ARHGAP1 (Cdc42 GTPase-activating protein) in Canis lupus [A4GT58]

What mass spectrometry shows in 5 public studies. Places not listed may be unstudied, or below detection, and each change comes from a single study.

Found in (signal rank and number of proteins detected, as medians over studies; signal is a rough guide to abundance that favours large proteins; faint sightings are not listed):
* mammary tumor  no. 440 of 2000 (1 study)
* MDCK cells (Canis lupus familiaris with Influenza A virus)  no. 600 of 1300 (1 study)
* SI-6 cells (Canis lupus familiaris with Influenza A virus)  no. 610 of 1300 (1 study)
* endothelial colony-forming cells  no. 2200 of 7200 (1 study)

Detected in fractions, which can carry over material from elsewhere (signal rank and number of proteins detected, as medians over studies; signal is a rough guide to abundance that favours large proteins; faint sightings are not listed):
* dog uterine stromal cells, extracellular vesicles  no. 560 of 2200 (1 study)
* proximal colon, mucus  no. 700 of 3200 (1 study)
* distal colon, mucus  no. 840 of 3600 (1 study)
* ileum, mucus  no. 930 of 3100 (1 study)